# Gca, Grancalcin, Mus musculus

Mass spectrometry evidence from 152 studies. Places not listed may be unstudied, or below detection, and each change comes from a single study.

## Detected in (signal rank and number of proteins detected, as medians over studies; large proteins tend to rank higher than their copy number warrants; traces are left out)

- forearm bone [no. 550 of 6400 (1 study)]
- bone marrow neutrophils [no. 420 of 3700 (4 studies, 230 to 1000)]
- pelvis [no. 580 of 6100 (1 study)]
- calvaria [no. 560 of 4600 (1 study)]
- femur [no. 650 of 6200 (1 study)]
- hepatoma cells [no. 1600 of 8600 (1 study)]
- bone marrow [no. 1100 of 4400 (4 studies, 500 to 2100)]
- lung neutrophils [no. 1200 of 4000 (2 studies, 1200 to 1300)]
- synovial fluid [no. 1000 of 2000 (1 study)]
- sciatic nerve [no. 1900 of 6400 (5 studies, 1300 to 3200)]
- testis [no. 1900 of 5500 (8 studies, middle half 1500 to 2600)]
- cortex [no. 2100 of 6700 (1 study)]
- jejunum [no. 2300 of 7600 (2 studies, 1800 to 2800)]
- peritoneal macrophages [no. 2300 of 6800 (1 study)]
- astrocytes [no. 2300 of 6800 (2 studies, 1600 to 3000)]
- pancreatic cancer organoids [no. 2000 of 5100 (1 study)]
- peripheral nerve [no. 1600 of 2900 (1 study)]
- retina [no. 2400 of 5800 (3 studies, 2300 to 2500)]
- pancreatic epithelial cells [no. 2300 of 5400 (1 study)]
- glomerulus [no. 2200 of 4000 (1 study)]
- intestine [no. 3200 of 7800 (2 studies, 2500 to 3900)]
- AML12 cells [no. 2800 of 5800 (2 studies, 2500 to 3100)]
- dorsal root ganglion [no. 3300 of 7900 (3 studies, 3000 to 4500)]
- hematopoietic progenitor cells [no. 3000 of 6600 (1 study)]
- liver-recruited macrophages [no. 2600 of 4600 (1 study)]
- small cell lung cancer cells [no. 2900 of 5700 (1 study)]
- kidney [no. 3100 of 6600 (11 studies, middle half 2400 to 3600)]
- alveolar macrophages [no. 2400 of 4000 (1 study)]
- left ventricle [no. 2700 of 4800 (3 studies, 2200 to 3500)]
- right ventricle [no. 2700 of 4800 (2 studies, 2500 to 2900)]
- colon [no. 3700 of 8800 (3 studies, 2500 to 4400)]
- kidney glomerulus [no. 3700 of 8800 (1 study)]
- small intestine [no. 3300 of 6900 (1 study)]
- epididymal white adipose tissue [no. 3100 of 5900 (2 studies, 2800 to 3500)]
- hippocampus [no. 3400 of 6700 (7 studies, 2100 to 4400)]
- distal colon [no. 3200 of 6000 (1 study)]
- brain [no. 3500 of 7100 (10 studies, middle half 2800 to 4500)]
- pancreatic islets [no. 3900 of 8400 (3 studies, 2400 to 5200)]
- lung [no. 3800 of 7900 (7 studies, 1700 to 5300)]
- ileum [no. 3400 of 6100 (1 study)]
- striatum [no. 3200 of 5400 (2 studies, 2900 to 3500)]
- embryonic stem cells [no. 3600 of 6800 (6 studies, 2200 to 4600)]
- midbrain [no. 3100 of 5100 (1 study)]
- pancreatic cancer cells [no. 3700 of 7100 (1 study)]
- pancreas [no. 3800 of 7400 (2 studies, 3500 to 4100)]
- ovary [no. 4000 of 7900 (1 study)]
- blastocyst [no. 3200 of 5100 (2 studies, 2600 to 3800)]
- hypothalamus [no. 3700 of 6700 (4 studies, 3200 to 4000)]
- heart [no. 3200 of 4900 (9 studies, middle half 2600 to 3400)]
- microglia [no. 3600 of 6100 (4 studies, 3100 to 4700)]
- forebrain [no. 4100 of 7600 (1 study)]
- proximal colon [no. 3600 of 5900 (1 study)]
- embryonic fibroblasts [no. 4300 of 8300 (2 studies, 3500 to 5100)]
- nucleus accumbens [no. 3500 of 5400 (1 study)]
- kidney tubules [no. 3900 of 6600 (1 study)]
- B16 cells [no. 3600 of 5600 (1 study)]
- glomeruli [no. 4700 of 9700 (1 study)]
- cortical neurons [no. 4000 of 6900 (1 study)]
- podocytes [no. 4200 of 7400 (1 study)]
- spleen [no. 4500 of 8300 (5 studies, 3700 to 5200)]
- blood myeloid cells [no. 3800 of 6000 (1 study)]
- blood progenitor cells [no. 4500 of 8300 (1 study)]
- lung fibroblasts [no. 4200 of 7100 (1 study)]
- neural progenitor cells [no. 4000 of 6300 (1 study)]
- cerebral cortex [no. 4200 of 7000 (3 studies, 2800 to 5000)]
- leukemia stem cells [no. 4000 of 6100 (2 studies, 2500 to 5600)]
- liver [no. 4600 of 7500 (10 studies, middle half 3700 to 5000)]
- brain endothelial cells [no. 4600 of 7200 (1 study)]
- stomach [no. 4800 of 7700 (3 studies, 3900 to 5000)]
- MIN6 cells [no. 5000 of 8300 (1 study)]
- thalamus [no. 5200 of 8800 (1 study)]
- spermatocytes [no. 4600 of 7000 (1 study)]
- colon epithelial cells [no. 4700 of 7300 (2 studies, 4600 to 4800)]
- large intestine [no. 4900 of 7300 (1 study)]
- intestinal epithelial cells [no. 5100 of 7300 (1 study)]
- Hepa 1-6 cells [no. 5400 of 7800 (1 study)]

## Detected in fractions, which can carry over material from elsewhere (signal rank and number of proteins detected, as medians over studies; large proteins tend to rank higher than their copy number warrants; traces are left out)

- bone marrow neutrophils, neutrophil extracellular traps [no. 190 of 4600 (1 study)]
- bone marrow neutrophils, neutrophil extracellular traps (Mus musculus with SFTS virus) [no. 240 of 4200 (1 study)]
- bone marrow, cytoplasm [no. 2100 of 7300 (1 study)]

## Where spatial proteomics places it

- cytosol [E14TG2a cells]

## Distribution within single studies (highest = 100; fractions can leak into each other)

- bone marrow 100, heart 69, lung 46, small intestine 44, down to subcutaneous white adipose tissue 16
- sciatic nerve 100, dorsal root ganglion 41, dorsal spinal cord 26, paw skin 10
- fractions of 4T1 cells: small extracellular vesicles 100, 2800 g pellet 86, large extracellular vesicles 73, blebbisomes 26, down to motile vesicles 7

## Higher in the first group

- activated vs naive, in primary B cells from mouse lymph nodes: 2.6-fold (n=3)
- anti-CD40 + IL-4 (40 h) vs naive, in B cells purified from lymph nodes of adult C57BL/6 mice: 1.9-fold (n=3)
- anti-IgM (40 h) vs naive, in B cells purified from lymph nodes of adult C57BL/6 mice: 3.8-fold (n=3)
- anti-IgM + anti-CD40 (40 h) vs naive, in B cells purified from lymph nodes of adult C57BL/6 mice: 6.1-fold (n=3)
- anti-IgM + anti-CD40 + IL-4 (40 h) vs naive, in B cells purified from lymph nodes of adult C57BL/6 mice: 4.2-fold (n=3)
- anti-IgM + IL-4 (40 h) vs naive, in B cells purified from lymph nodes of adult C57BL/6 mice: 4.1-fold (n=3)
- blastocyst vs full-grown oocyte, in blastocysts from C57BL/6J female x PWK/PhJ male mice, cultured in vitro from 8-cell embryos vs full-grown oocytes of C57BL/6J female mice: quantified only in Blastocyst (n=2)
- LPS (10 ng/ml, 24 h) vs untreated, in bone marrow-derived macrophages differentiated in vitro with M-CSF from C57BL/6J mice: 1.7-fold (n=4)
- 4 weeks vs 1 week of age, in brain of C57BL/6J mice: 1.6-fold (n=9)
- 48 h vs 0 h, in mouse embryonic stem cell-derived gastruloids: 2.1-fold (n=3)
- Slc6a6 (TauT) knockout vs wild type, in Lin-negative leukemia stem cells sorted from spleens of leukemic mice: 2.8-fold (n=5)
- hepatocyte Tsc1 knockout with RagA GTP vs wild type, in livers of adult female mice after 24 h fasting: 1.7-fold (n=4)
- advanced NASH (fibrotic) vs normal, in liver of mice: 1.8-fold (n=8)
- hepatocyte-specific Atg7 knockout vs control, in cytoplasmic fraction of livers from 3-month-old C57BL/6 mice: 13-fold
- hepatocyte Atg7 knockout with p62 S351A vs control, in cytoplasmic fraction of livers from 3-month-old C57BL/6 mice: 7.5-fold
- hepatocyte Atg7 knockout with p62 T352A vs control, in cytoplasmic fraction of livers from 3-month-old C57BL/6 mice: 3.3-fold
- Ndufs4 knockout vs non-targeting control, in allograft tumors of mouse melanoma cells grown in C57BL/6 mice: 1.9-fold (n=4)
- APP NL-G-F knock-in vs wild type, 12 months old, in CD11b-positive microglia isolated from cerebrum of mice: 2.3-fold (n=3)
- 24 h 2D culture of primary hepatocytes vs whole liver, in primary hepatocytes isolated from liver of adult male C57BL/6NTac mice and 2D-cultured vs liver of adult male C57BL/6NTac mice: 1.8-fold (n=8)
- imiquimod with vehicle gel vs vehicle gel only, in back skin of adult mice: 8.8-fold (n=6)
- zygotene vs leptotene spermatocytes, in sorted male germ cells from mouse testis: 1.5-fold (n=3)
- retinoic acid (36 h) vs untreated, in in vitro cultured undifferentiated spermatogonia from mouse testis: 1.6-fold (n=3)
- Mov10l1 conditional knockout vs littermate control, in testes of adult mice: 1.6-fold (n=5)
- NHWD870 (4 mg/kg, 3 weeks) vs untreated, in testis of six-week-old male C57 mice: 2-fold (n=3)

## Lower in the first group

- GATA-2 -77 enhancer mutant vs wild type, in FACS-sorted blood progenitor cells from mice: 3.8-fold (n=3)
- Compound 27 Elovl1 inhibitor (7 days) vs vehicle, in membrane fraction of bone marrow cells from INR leukemic mice co-cultured with bone marrow endothelial cells: 2.4-fold (n=3)
- wild-type C. rodentium-attached cells (6 dpi) vs uninfected, in EpCAM+ colonic epithelial cells sorted from distal colon of C57BL/6 mice: 2.8-fold (n=3)
- CRM12 C. rodentium-attached cells (6 dpi) vs uninfected, in EpCAM+ colonic epithelial cells sorted from distal colon of C57BL/6 mice: 3.1-fold (n=3)
- C. rodentium-attached vs non-attached cells, CRM12 infection at 6 dpi, in EpCAM+ colonic epithelial cells sorted from distal colon of C57BL/6 mice: 1.5-fold (n=3)
- 24 h of epiblast-like cell induction vs untreated, in mouse embryonic stem cells (E14TG2a) differentiated towards epiblast-like cells: 1.8-fold (n=4)
- 48 h of epiblast-like cell induction vs untreated, in mouse embryonic stem cells (E14TG2a) differentiated towards epiblast-like cells: 1.7-fold (n=4)
- 72 h of epiblast-like cell induction vs untreated, in mouse embryonic stem cells (E14TG2a) differentiated towards epiblast-like cells: 2-fold (n=4)
- serum/LIF steady state vs 2iL ground state, in mouse E14Tg2a embryonic stem cells: 1.9-fold (n=3)
- CHIR99021 only (PD0325901 withdrawn) for 1 day vs 2iL, in mouse E14Tg2a embryonic stem cells: 2-fold (n=3)
- 72 h vs 0 h, in mouse embryonic stem cell-derived gastruloids: 1.7-fold (n=3)
- 96 h vs 0 h, in mouse embryonic stem cell-derived gastruloids: 2.1-fold (n=3)
- 120 h vs 0 h, in mouse embryonic stem cell-derived gastruloids: 3-fold (n=3)
- wild-type Citrobacter rodentium infection vs uninfected, in intestinal epithelial cells isolated from the colon of mice: 1.4-fold (n=2)
- high-fat diet, L-NAME and chronic hypoxia vs standard chow diet, in left ventricle of adult mice: 1.6-fold (n=5)
- p62 T352A knock-in vs p62 wild type, both with hepatocyte Atg7 knockout, in cytoplasmic fraction of livers from 3-month-old C57BL/6 mice: 4.1-fold
- high-fat diet vs normal chow diet, in liver of mice: 1.6-fold (n=8)
- spared nerve injury vs sham surgery, 14 days after, in sciatic nerve of 4-week-old male mice: 1.7-fold (n=6)
- zileuton vs vehicle gel, both with imiquimod, in back skin of adult mice: 4.3-fold (n=6)
- cligosiban vs vehicle gel, both with imiquimod, in back skin of adult mice: 3.2-fold (n=6)
- anti-IL-17RA antibody vs vehicle gel, both with imiquimod, in back skin of adult mice: 2.7-fold (n=6)

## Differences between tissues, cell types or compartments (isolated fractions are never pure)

- MoVes vs small EVs, in extracellular vesicles from mouse 4T1 breast cancer cells: 9.9-fold lower (n=3)
- MoVes vs large EVs, in extracellular vesicles from mouse 4T1 breast cancer cells: 9.5-fold lower (n=3)
- cTECs vs mTECs, in Mus musculus: 1.3-fold lower (n=3)
- dorsal spinal cord vs dorsal root ganglia, in Mus musculus: 1.6-fold lower (n=6)
- kidney vs liver, ZT4, in Mus musculus nuclear extract: 4.1-fold higher (n=3)